# At3g18760 – Translation elongation factor EF1B/ribosomal protein S6 family protein in Arabidopsis thaliana [AT3G18760]

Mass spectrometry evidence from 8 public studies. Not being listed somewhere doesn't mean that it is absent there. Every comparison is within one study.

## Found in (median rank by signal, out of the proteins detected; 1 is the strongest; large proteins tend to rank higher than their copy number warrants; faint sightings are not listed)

* mature pollen: rank 1300 of 3700 (1 study)
* whole plant: rank 2900 of 8500 (2 studies, 2400 to 3500)
* seed: rank 4800 of 7800 (1 study)

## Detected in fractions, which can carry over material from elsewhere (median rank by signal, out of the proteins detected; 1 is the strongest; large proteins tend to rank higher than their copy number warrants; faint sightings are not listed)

* cultured cells, clathrin-coated vesicles: rank 870 of 3400 (1 study)

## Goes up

* ciaf1-1 mutant vs wild type Col-0, in leaves of mature rosette of Arabidopsis thaliana: 1.6x (n=2)

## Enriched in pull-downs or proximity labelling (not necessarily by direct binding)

* mtIF3-HA pull-down vs wild-type control pull-down, in anti-HA pull-downs from mitochondria purified from Arabidopsis thaliana: 3.7x (n=2)

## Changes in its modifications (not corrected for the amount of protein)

* S121 phosphorylation (AT3G18760): phosphite vs phosphate-starved, in Arabidopsis thaliana suspension cell cultures: 3.1x higher (n=3)